== Arabidopsis thaliana Zinc-finger homeodomain protein 4 (ZHD4) ==

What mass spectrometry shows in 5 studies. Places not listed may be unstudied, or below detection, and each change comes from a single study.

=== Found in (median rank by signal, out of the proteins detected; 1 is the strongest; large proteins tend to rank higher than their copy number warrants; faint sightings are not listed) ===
* whole plant | rank 4400 of 10000 (1 study)
* seedling | rank 3200 of 5000 (1 study)

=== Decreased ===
* whole seedlings of Arabidopsis thaliana Col-0 grown 3 days in the dark; 24 h white light vs 0 h (etiolated): 2.3x (n=3)
* whole seedlings of Arabidopsis thaliana Col-0 grown 3 days in the dark; 48 h white light vs 0 h (etiolated): 3.2x (n=3)
* whole seedlings of Arabidopsis thaliana Col-0 grown 3 days in the dark; 72 h white light vs 0 h (etiolated): 4.9x (n=3)
* whole seedlings of Arabidopsis thaliana Col-0 grown 3 days in the dark; 96 h white light vs 0 h (etiolated): 2.9x (n=3)

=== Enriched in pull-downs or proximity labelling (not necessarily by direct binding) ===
* anti-FLAG immunoprecipitates from crosslinked nuclei of Arabidopsis thaliana seedlings; VRN1-FLAG line #37 IP vs IP in wild type without the transgene: 4.1x (n=2)
* anti-GFP pull-downs from nucleus-enriched extracts of 10-day-old Arabidopsis thaliana seedlings; ACINUS-VENUS-TurboID pull-down vs YFP-TurboID control pull-down: quantified only in ACINUS bait (n=3)
* GFP-trap pull-downs from nuclei of Arabidopsis thaliana shoot tissue; CHR4 pull-down vs YFP alone: quantified only in CHR4 bait (n=3)